HRG (Histidine rich glycoprotein) in Canis lupus [F1PZC6]

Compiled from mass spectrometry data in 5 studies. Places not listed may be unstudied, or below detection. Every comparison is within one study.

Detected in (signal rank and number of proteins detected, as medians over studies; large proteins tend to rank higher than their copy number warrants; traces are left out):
• blood plasma — rank 28 of 220 (1 study)
• cerebrospinal fluid — rank 69 of 1000 (1 study)
• mammary tumor — rank 840 of 2000 (1 study)

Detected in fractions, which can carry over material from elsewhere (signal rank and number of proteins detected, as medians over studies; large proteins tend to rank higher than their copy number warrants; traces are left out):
• blood serum, depleted of abundant proteins — rank 20 of 370 (1 study)
• cerebrospinal fluid, depleted of abundant proteins — rank 48 of 1100 (1 study)
• cerebrospinal fluid, SEC fraction 5 — rank 150 of 1200 (1 study)
• cerebrospinal fluid, extracellular vesicles — rank 230 of 1300 (1 study)
• cerebrospinal fluid, SEC fraction 4 — rank 260 of 1100 (1 study)

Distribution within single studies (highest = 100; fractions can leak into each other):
• fractions of cerebrospinal fluid: depleted of abundant proteins 100, whole 66, SEC fraction 5 12, extracellular vesicles 8, down to SEC fraction 4 5

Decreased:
• complicated babesiosis vs healthy — serum of domestic dogs — 1.8× (n=14)

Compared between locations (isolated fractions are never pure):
• SEC fraction 3 (EV-enriched) vs intact CSF — pooled cerebrospinal fluid from dogs — 6.7× lower (n=3)